== Cell-surface glycoproteins of human AMO1 multiple myeloma cells (rows 1–241 of 3387) ==

AMO1 is a human multiple myeloma cell line. Glycoproteins on the outside of intact cells were labelled by mild periodate oxidation of their sugars followed by biocytin hydrazide, then pulled down on neutravidin beads and digested. The study looked for surface targets for cellular immunotherapy in high-risk myeloma, focusing on CD70, the TNF-family ligand of CD27 that is seen on many tumours but little on normal tissue.

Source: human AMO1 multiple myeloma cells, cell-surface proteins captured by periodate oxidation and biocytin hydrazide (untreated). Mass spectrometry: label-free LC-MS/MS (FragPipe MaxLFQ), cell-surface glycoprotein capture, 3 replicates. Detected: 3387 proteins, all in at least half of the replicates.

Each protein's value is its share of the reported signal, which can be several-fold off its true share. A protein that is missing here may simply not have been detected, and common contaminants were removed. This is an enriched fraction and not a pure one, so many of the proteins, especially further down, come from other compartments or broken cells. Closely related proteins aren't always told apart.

Gene name	Description	Abundance (%)	Seen in	Usual location
SDC1	Syndecan-1	1.7	3/3	membrane and secreted
SLC3A2	Amino acid transporter heavy chain SLC3A2	1.6	3/3	apical cell membrane and cell membrane
HLA-A	HLA class I histocompatibility antigen, A alpha chain	1.2	3/3	cell membrane and endoplasmic reticulum
SLC1A5	Neutral amino acid transporter B(0)	1.2	3/3	cell membrane and melanosome
B2M	Beta-2-microglobulin	1.2	3/3	secreted and cell surface
CD48	CD48 antigen	0.96	3/3	cell membrane and membrane raft
BST2	Bone marrow stromal antigen 2	0.96	3/3	Golgi and cell membrane
HLA-B	HLA class I histocompatibility antigen, B alpha chain	0.91	3/3	cell membrane and endoplasmic reticulum
SLC25A5	ADP/ATP translocase 2	0.85	3/3	mitochondrion and membrane
ATP1B3	Sodium/potassium-transporting ATPase subunit beta-3	0.84	3/3	apical cell membrane and basolateral cell membrane
HLA-DRA	HLA class II histocompatibility antigen, DR alpha chain	0.84	3/3	cell membrane and endoplasmic reticulum
CD70	CD70 antigen	0.83	3/3	cell membrane
SLC7A5	Large neutral amino acids transporter small subunit 1	0.78	3/3	apical cell membrane and cell membrane
SPN	Leukosialin	0.72	3/3	membrane and cell projection
H2AC21	Histone H2A type 2-B	0.72	3/3	nucleus and chromosome
SELPLG	P-selectin glycoprotein ligand 1	0.7	3/3	membrane
H2BC12	Histone H2B type 1-K	0.63	3/3	nucleus and chromosome
TUBA4A	Tubulin alpha-4A chain	0.6	3/3	cytoplasm and cytoskeleton
ICAM1	Intercellular adhesion molecule 1	0.58	3/3	membrane
CD47	Leukocyte surface antigen CD47	0.5	3/3	cell membrane
TUBA1C	Tubulin alpha-1C chain	0.49	3/3	cytoplasm and cytoskeleton
TUBB	Tubulin beta chain	0.47	3/3	cytoplasm and cytoskeleton
BSG	Basigin	0.47	3/3	melanosome and cell membrane
CD53	Leukocyte surface antigen CD53	0.47	3/3	cell membrane and cell junction
HLA-DRB1	HLA class II histocompatibility antigen, DRB1 beta chain	0.45	3/3	cell membrane and endoplasmic reticulum
ACTG1	Actin, cytoplasmic 2	0.44	3/3	cytoplasm and cytoskeleton
ITGB1	Integrin beta-1	0.43	3/3	cell membrane and cell projection
HSP90B1	Endoplasmin	0.41	3/3	endoplasmic reticulum and sarcoplasmic reticulum lumen
ATP5F1A	ATP synthase F(1) complex subunit alpha, mitochondrial	0.4	3/3	mitochondrion and cell membrane
TUFM	Elongation factor Tu, mitochondrial	0.4	3/3	mitochondrion
H2AZ1	Histone H2A.Z	0.39	3/3	nucleus and chromosome
GGT1	Glutathione hydrolase 1 proenzyme	0.39	3/3	cell membrane
CANX	Calnexin	0.39	3/3	endoplasmic reticulum and mitochondrion
RPS27A	Ubiquitin-ribosomal protein eS31 fusion protein	0.35	3/3	cytoplasm and nucleus
CD44	CD44 antigen	0.34	3/3	cell membrane and cell projection
H3-7	Histone H3-7	0.33	3/3	nucleus and chromosome
HSPD1	60 kDa heat shock protein, mitochondrial	0.32	3/3	mitochondrion
PHB1	Prohibitin 1	0.32	3/3	mitochondrion and nucleus
RPL14	Large ribosomal subunit protein eL14	0.32	3/3	cytoplasm
RPS2	Small ribosomal subunit protein uS5	0.32	3/3	cytoplasm and nucleus
HSP90AB1	Heat shock protein HSP 90-beta	0.31	3/3	cytoplasm and melanosome
RPL7	Large ribosomal subunit protein uL30	0.31	3/3	cytoplasm
PHB2	Prohibitin-2	0.28	3/3	mitochondrion and cytoplasm
PTPRC	Receptor-type tyrosine-protein phosphatase C	0.28	3/3	cell membrane and membrane raft
RPL18	Large ribosomal subunit protein eL18	0.28	3/3	cytoplasm and cytosol
RPL19	Large ribosomal subunit protein eL19	0.27	3/3	cytoplasm
ITGA4	Integrin alpha-4	0.27	3/3	membrane
HSPA5	Endoplasmic reticulum chaperone BiP	0.26	3/3	endoplasmic reticulum and melanosome
CLIC1	Chloride intracellular channel protein 1	0.26	3/3	nucleus and cytoplasm
TXNDC5	Thioredoxin domain-containing protein 5	0.25	3/3	endoplasmic reticulum
CD28	T-cell-specific surface glycoprotein CD28	0.25	3/3	cell membrane and cell surface
HLA-C	HLA class I histocompatibility antigen, C alpha chain	0.25	3/3	cell membrane and endoplasmic reticulum
RPL13	Large ribosomal subunit protein eL13	0.25	3/3	cytoplasm
RAN	GTP-binding nuclear protein Ran	0.24	3/3	nucleus and cytoplasm
ARF1	ADP-ribosylation factor 1	0.24	3/3	Golgi and synapse
RPL27A	Large ribosomal subunit protein uL15	0.24	3/3	cytoplasm
H1-4	Histone H1.4	0.24	3/3	nucleus and chromosome
CD38	ADP-ribosyl cyclase/cyclic ADP-ribose hydrolase 1	0.23	3/3	cell surface and membrane
RPS3	Small ribosomal subunit protein uS3	0.22	3/3	cytoplasm and nucleus
MCCC2	Methylcrotonoyl-CoA carboxylase beta chain, mitochondrial	0.22	3/3	mitochondrion
ICAM2	Intercellular adhesion molecule 2	0.21	3/3	membrane and cell projection
RPS7	Small ribosomal subunit protein eS7	0.21	3/3	cytoplasm and cytoskeleton
CALR	Calreticulin	0.21	3/3	endoplasmic reticulum and cytoplasm
DLAT	Dihydrolipoyllysine-residue acetyltransferase component of pyruvate dehydrogenase complex, mitochondrial	0.2	3/3	mitochondrion
RPL17	Large ribosomal subunit protein uL22	0.2	3/3	cytoplasm
RPL4	Large ribosomal subunit protein uL4	0.2	3/3	cytoplasm
HSP90AA1	Heat shock protein HSP 90-alpha	0.2	3/3	nucleus and cytoplasm
RPL13A	Large ribosomal subunit protein uL13	0.19	3/3	cytoplasm
SLC1A4	Neutral amino acid transporter A	0.19	3/3	membrane and melanosome
RPN1	Dolichyl-diphosphooligosaccharide--protein glycosyltransferase subunit 1	0.19	3/3	endoplasmic reticulum and melanosome
RPS24	Small ribosomal subunit protein eS24	0.19	3/3	cytoplasm and nucleus
TUBB4A	Tubulin beta-4A chain	0.19	3/3	cytoplasm and cytoskeleton
NPM1	Nucleophosmin	0.18	3/3	nucleus and nucleolus
RPS16	Small ribosomal subunit protein uS9	0.18	3/3	cytoplasm and nucleus
HYOU1	Hypoxia up-regulated protein 1	0.18	3/3	endoplasmic reticulum
MFGE8	Lactadherin	0.18	3/3	membrane and secreted
NOP56	Nucleolar protein 56	0.18	3/3	nucleus and nucleolus
MT-CO2	Cytochrome c oxidase subunit 2	0.18	3/3	mitochondrion
NECTIN1	Nectin-1	0.17	3/3	cell membrane and cell junction
RPL11	Large ribosomal subunit protein uL5	0.17	3/3	nucleus and nucleolus
RPS27L	Ribosomal protein eS27-like	0.17	3/3	
RPLP1	Large ribosomal subunit protein P1	0.17	3/3	
LAMP2	Lysosome-associated membrane glycoprotein 2	0.17	3/3	lysosome and endosome membrane
TUBB2B	Tubulin beta-2B chain	0.17	3/3	cytoplasm and cytoskeleton
ATP5F1B	ATP synthase F(1) complex subunit beta, mitochondrial	0.17	3/3	mitochondrion
HNRNPH1	Heterogeneous nuclear ribonucleoprotein H	0.17	3/3	nucleus and nucleoplasm
MCCC1	Methylcrotonoyl-CoA carboxylase subunit alpha, mitochondrial	0.17	3/3	mitochondrion
FBL	rRNA 2'-O-methyltransferase fibrillarin	0.17	3/3	nucleus and nucleolus
ATP1A1	Sodium/potassium-transporting ATPase subunit alpha-1	0.17	3/3	cell membrane and basolateral cell membrane
P2RX7	P2X purinoceptor 7	0.17	3/3	cell membrane
YWHAQ	14-3-3 protein theta	0.17	3/3	cytoplasm
RPS9	Small ribosomal subunit protein uS4	0.17	3/3	cytoplasm and nucleus
RPL31	Large ribosomal subunit protein eL31	0.16	3/3	cytoplasm
RPL9	Large ribosomal subunit protein uL6	0.16	3/3	cytoplasm
RPN2	Dolichyl-diphosphooligosaccharide--protein glycosyltransferase subunit 2	0.16	3/3	endoplasmic reticulum
SLC25A3	Solute carrier family 25 member 3	0.16	3/3	mitochondrion
H3C15	Histone H3.2	0.16	3/3	nucleus and chromosome
SLC2A3	Solute carrier family 2, facilitated glucose transporter member 3	0.16	3/3	cell membrane and perikaryon
SLC7A1	High affinity cationic amino acid transporter 1	0.16	3/3	cell membrane
RPS6	Small ribosomal subunit protein eS6	0.16	3/3	cytoplasm and nucleus
HNRNPU	Heterogeneous nuclear ribonucleoprotein U	0.15	3/3	nucleus and chromosome
RPL3	Large ribosomal subunit protein uL3	0.15	3/3	nucleus and nucleolus
GAPDH	Glyceraldehyde-3-phosphate dehydrogenase	0.15	3/3	cytoplasm and cytosol
RPS3A	Small ribosomal subunit protein eS1	0.15	3/3	cytoplasm and nucleus
IGSF8	Immunoglobulin superfamily member 8	0.15	3/3	cell membrane
EEF1A1P5	Putative elongation factor 1-alpha-like 3	0.15	3/3	cytoplasm
HSPE1	10 kDa heat shock protein, mitochondrial	0.15	3/3	mitochondrion
ATP5MG	ATP synthase F(0) complex subunit g, mitochondrial	0.15	3/3	mitochondrion
LRPPRC	Leucine-rich PPR motif-containing protein, mitochondrial	0.15	3/3	mitochondrion and nucleus
PCMT1	Protein-L-isoaspartate(D-aspartate) O-methyltransferase	0.14	3/3	cytoplasm and cytosol
HSPA9	Stress-70 protein, mitochondrial	0.14	3/3	mitochondrion and nucleus
RPL26	Large ribosomal subunit protein uL24	0.14	3/3	cytoplasm
XRCC5	X-ray repair cross-complementing protein 5	0.14	3/3	nucleus and nucleolus
STT3A	Dolichyl-diphosphooligosaccharide--protein glycosyltransferase subunit STT3A	0.14	3/3	endoplasmic reticulum
RPS8	Small ribosomal subunit protein eS8	0.14	3/3	cytoplasm and membrane
RPL23	Large ribosomal subunit protein uL14	0.14	3/3	cytoplasm
RPS26	Small ribosomal subunit protein eS26	0.14	3/3	cytoplasm and cytosol
PDIA3	Protein disulfide-isomerase A3	0.13	3/3	endoplasmic reticulum and melanosome
PLXNB2	Plexin-B2	0.13	3/3	cell membrane
PRKAR2B	cAMP-dependent protein kinase type II-beta regulatory subunit	0.13	3/3	cytoplasm and cell membrane
NNT	NAD(P) transhydrogenase, mitochondrial	0.13	3/3	mitochondrion
ATP5F1C	ATP synthase F(1) complex subunit gamma, mitochondrial	0.13	3/3	mitochondrion
SFXN1	Sideroflexin-1	0.13	3/3	mitochondrion
RPLP0	Large ribosomal subunit protein uL10	0.13	3/3	nucleus and cytoplasm
RPS14	Small ribosomal subunit protein uS11	0.12	3/3	cytoplasm and nucleus
P4HB	Protein disulfide-isomerase	0.12	3/3	endoplasmic reticulum and melanosome
CLTC	Clathrin heavy chain 1	0.12	3/3	cytoplasmic vesicle membrane and membrane
ABCC1	Multidrug resistance-associated protein 1	0.12	3/3	cell membrane and basolateral cell membrane
NPTN	Neuroplastin	0.12	3/3	cell membrane and postsynaptic density
EEF1A1	Elongation factor 1-alpha 1	0.12	3/3	cytoplasm and nucleus
CD59	CD59 glycoprotein	0.12	3/3	cell membrane and secreted
COX5A	Cytochrome c oxidase subunit 5A, mitochondrial	0.12	3/3	mitochondrion
SLC38A5	Sodium-coupled neutral amino acid transporter 5	0.12	3/3	cell membrane
RPS27	Small ribosomal subunit protein eS27	0.12	3/3	cytoplasm and nucleus
HLA-DPB1	HLA class II histocompatibility antigen, DP beta 1 chain	0.12	3/3	cell membrane and endoplasmic reticulum
RPS15A	Small ribosomal subunit protein uS8	0.12	3/3	cytoplasm and nucleus
SLC38A2	Sodium-coupled neutral amino acid symporter 2	0.12	3/3	cell membrane
SSR1	Translocon-associated protein subunit alpha	0.11	3/3	endoplasmic reticulum
HNRNPM	Heterogeneous nuclear ribonucleoprotein M	0.11	3/3	nucleus and nucleolus
LMAN1	Protein ERGIC-53	0.11	3/3	endoplasmic reticulum and Golgi
RPL6	Large ribosomal subunit protein eL6	0.11	3/3	cytoplasm and cytosol
MPZL1	Myelin protein zero-like protein 1	0.11	3/3	membrane
TRPV2	Transient receptor potential cation channel subfamily V member 2	0.11	3/3	cell membrane and cytoplasm
RPLP2	Large ribosomal subunit protein P2	0.11	3/3	
HADHB	Trifunctional enzyme subunit beta, mitochondrial	0.11	3/3	mitochondrion and endoplasmic reticulum
CAND1	Cullin-associated NEDD8-dissociated protein 1	0.11	3/3	cytoplasm and nucleus
SLC25A4	ADP/ATP translocase 1	0.11	3/3	mitochondrion and membrane
FAS	Tumor necrosis factor receptor superfamily member 6	0.11	3/3	cell membrane and membrane raft
HM13	Signal peptide peptidase	0.11	3/3	endoplasmic reticulum and membrane
F11R	Junctional adhesion molecule A	0.11	3/3	cell junction and tight junction
MATR3	Matrin-3	0.1	3/3	nucleus
HSPB1	Heat shock protein beta-1	0.1	3/3	cytoplasm and nucleus
LONP1	Lon protease homolog, mitochondrial	0.1	3/3	mitochondrion
HSPA8	Heat shock cognate 71 kDa protein	0.1	3/3	cytoplasm and melanosome
VIM	Vimentin	0.1	3/3	cytoplasm and cytoskeleton
SCARB2	Lysosome membrane protein 2	0.1	3/3	lysosome
AGK	Acylglycerol kinase, mitochondrial	0.1	3/3	mitochondrion
GLS	Glutaminase kidney isoform, mitochondrial	0.1	3/3	mitochondrion and cytoplasm
NOP58	Nucleolar protein 58	0.1	3/3	nucleus and nucleolus
RPS18	Small ribosomal subunit protein uS13	0.1	3/3	cytoplasm
HNRNPF	Heterogeneous nuclear ribonucleoprotein F	0.099	3/3	nucleus and nucleoplasm
RPL21	Large ribosomal subunit protein eL21	0.098	3/3	cytoplasm and cytosol
LAMP1	Lysosome-associated membrane glycoprotein 1	0.098	3/3	lysosome and endosome membrane
ECH1	Delta(3,5)-Delta(2,4)-dienoyl-CoA isomerase, mitochondrial	0.098	3/3	mitochondrion and peroxisome
RPL35A	Large ribosomal subunit protein eL33	0.096	3/3	cytoplasm
YWHAE	14-3-3 protein epsilon	0.096	3/3	nucleus and cytoplasm
NCL	Nucleolin	0.096	3/3	nucleus and nucleolus
PRDX3	Thioredoxin-dependent peroxide reductase, mitochondrial	0.096	3/3	mitochondrion and cytoplasm
VDAC2	Non-selective voltage-gated ion channel VDAC2	0.095	3/3	mitochondrion and membrane
HNRNPC	Heterogeneous nuclear ribonucleoproteins C1/C2	0.095	3/3	nucleus
ENO1	Alpha-enolase	0.094	3/3	cytoplasm and cell membrane
NCSTN	Nicastrin	0.094	3/3	membrane and cytoplasmic vesicle membrane
SLC44A1	Choline transporter-like protein 1	0.093	3/3	cell membrane and mitochondrion
TFRC	Transferrin receptor protein 1	0.093	3/3	cell membrane and melanosome
SSBP1	Single-stranded DNA-binding protein, mitochondrial	0.092	3/3	mitochondrion
SLAMF7	SLAM family member 7	0.092	3/3	membrane
MDH2	Malate dehydrogenase, mitochondrial	0.091	3/3	mitochondrion
DDX21	Nucleolar RNA helicase 2	0.091	3/3	nucleus and nucleolus
ADGRE5	Adhesion G protein-coupled receptor E5	0.091	3/3	cell membrane and secreted
RAP1B	Ras-related protein Rap-1b	0.09	3/3	cell membrane and cytoplasm
SLC2A1	Solute carrier family 2, facilitated glucose transporter member 1	0.089	3/3	cell membrane and melanosome
UQCRC2	Cytochrome b-c1 complex subunit 2, mitochondrial	0.088	3/3	mitochondrion
TGS1	Trimethylguanosine synthase	0.088	2/3	cytoplasm and nucleus
EVI2B	Protein EVI2B	0.087	3/3	membrane
NCAM1	Neural cell adhesion molecule 1	0.087	3/3	cell membrane and secreted
H2BC20P	Putative histone H2B type 2-C	0.086	3/3	nucleus and chromosome
RPL28	Large ribosomal subunit protein eL28	0.085	3/3	cytoplasm
PRPF8	Pre-mRNA-processing-splicing factor 8	0.085	3/3	nucleus
C1QBP	Complement component 1 Q subcomponent-binding protein, mitochondrial	0.085	3/3	mitochondrion and nucleus
SLC29A1	Equilibrative nucleoside transporter 1	0.084	3/3	basolateral cell membrane and apical cell membrane
FMNL1	Formin-like protein 1	0.084	3/3	cytoplasm and cell membrane
RPS4X	Small ribosomal subunit protein eS4, X isoform	0.082	3/3	cytoplasm and nucleus
PPIA	Peptidyl-prolyl cis-trans isomerase A	0.081	3/3	cytoplasm and secreted
LILRB4	Leukocyte immunoglobulin-like receptor subfamily B member 4	0.081	3/3	cell membrane
UQCRC1	Cytochrome b-c1 complex subunit 1, mitochondrial	0.081	3/3	mitochondrion
EEF1G	Elongation factor 1-gamma	0.08	3/3	
MSN	Moesin	0.08	3/3	cell membrane and cytoplasm
RAB1A	Ras-related protein Rab-1A	0.08	3/3	Golgi and endoplasmic reticulum
H1-5	Histone H1.5	0.08	3/3	nucleus and chromosome
SURF4	Surfeit locus protein 4	0.08	3/3	endoplasmic reticulum and Golgi
IARS1	Isoleucine--tRNA ligase, cytoplasmic	0.079	3/3	cytoplasm and cytosol
ACACA	Acetyl-CoA carboxylase 1	0.079	3/3	cytoplasm and cytosol
DDX39A	ATP-dependent RNA helicase DDX39A	0.079	3/3	nucleus and cytoplasm
SPCS3	Signal peptidase complex subunit 3	0.078	3/3	endoplasmic reticulum
LMAN2	Vesicular integral-membrane protein VIP36	0.078	3/3	endoplasmic reticulum and Golgi
SEC11C	Signal peptidase complex catalytic subunit SEC11C	0.078	3/3	endoplasmic reticulum
SLC4A7	Sodium bicarbonate cotransporter 3	0.078	3/3	basolateral cell membrane and apical cell membrane
MYH9	Myosin-9	0.078	3/3	cytoplasm and cytoskeleton
RSL1D1	Ribosomal L1 domain-containing protein 1	0.078	3/3	nucleus and nucleolus
STOML2	Stomatin-like protein 2, mitochondrial	0.077	3/3	cell membrane and mitochondrion
HNRNPA2B1	Heterogeneous nuclear ribonucleoproteins A2/B1	0.077	3/3	nucleus and nucleoplasm
DDOST	Dolichyl-diphosphooligosaccharide--protein glycosyltransferase 48 kDa subunit	0.077	3/3	endoplasmic reticulum
ANO6	Anoctamin-6	0.077	3/3	cell membrane
CLPTM1L	Lipid scramblase CLPTM1L	0.076	3/3	endoplasmic reticulum
SF3B1	Splicing factor 3B subunit 1	0.076	3/3	nucleus
HLA-DPA1	HLA class II histocompatibility antigen, DP alpha 1 chain	0.075	3/3	cell membrane and endoplasmic reticulum
FAM3C	Protein FAM3C	0.075	3/3	secreted and cytoplasmic vesicle
GNAS	Guanine nucleotide-binding protein G(s) subunit alpha isoforms XLas	0.075	3/3	cell membrane and apical cell membrane
RPL10	Large ribosomal subunit protein uL16	0.074	3/3	cytoplasm
COX4I1	Cytochrome c oxidase subunit 4 isoform 1, mitochondrial	0.074	3/3	mitochondrion
PDIA6	Protein disulfide-isomerase A6	0.074	3/3	endoplasmic reticulum and cell membrane
CD74	HLA class II histocompatibility antigen gamma chain	0.074	3/3	cell membrane and endoplasmic reticulum
HNRNPH2	Heterogeneous nuclear ribonucleoprotein H2	0.074	3/3	nucleus and nucleoplasm
PSMC4	26S proteasome regulatory subunit 6B	0.072	3/3	cytoplasm and nucleus
XPO1	Exportin-1	0.072	3/3	cytoplasm and nucleus
RPS20	Small ribosomal subunit protein uS10	0.072	3/3	cytoplasm
MCM7	DNA replication licensing factor MCM7	0.071	3/3	nucleus and chromosome
OSBPL8	Oxysterol-binding protein-related protein 8	0.071	3/3	endoplasmic reticulum and nucleus
TECR	Very-long-chain enoyl-CoA reductase	0.071	3/3	endoplasmic reticulum
MYBBP1A	Myb-binding protein 1A	0.071	3/3	cytoplasm and nucleus
CCDC47	PAT complex subunit CCDC47	0.07	3/3	endoplasmic reticulum and rough endoplasmic reticulum membrane
HP1BP3	Heterochromatin protein 1-binding protein 3	0.07	3/3	nucleus and chromosome
RPS11	Small ribosomal subunit protein uS17	0.07	3/3	cytoplasm and nucleus
RPS13	Small ribosomal subunit protein uS15	0.07	3/3	cytoplasm and nucleus
RPL38	Large ribosomal subunit protein eL38	0.069	3/3	cytoplasm
DHX15	ATP-dependent RNA helicase DHX15	0.069	3/3	nucleus and nucleolus
LBR	Delta(14)-sterol reductase LBR	0.069	3/3	nucleus and endoplasmic reticulum
BTN3A3	Butyrophilin subfamily 3 member A3	0.069	3/3	cell membrane
INSR	Insulin receptor	0.068	3/3	cell membrane and late endosome
ATP2A2	Sarcoplasmic/endoplasmic reticulum calcium ATPase 2	0.068	3/3	endoplasmic reticulum and sarcoplasmic reticulum membrane
NUP210	Nuclear pore membrane glycoprotein 210	0.068	3/3	nucleus and nuclear pore complex

Syndecan-1 (CD138), the classic plasma-cell and myeloma surface marker, leads the list, followed by amino acid transporters (SLC3A2, SLC1A5, SLC7A5), HLA class I and II, CD48 and BST2. CD70 ranks among the most abundant captured proteins. Histones, tubulins, ribosomal and mitochondrial proteins also appear, as is usual for surface captures that carry over some intracellular material.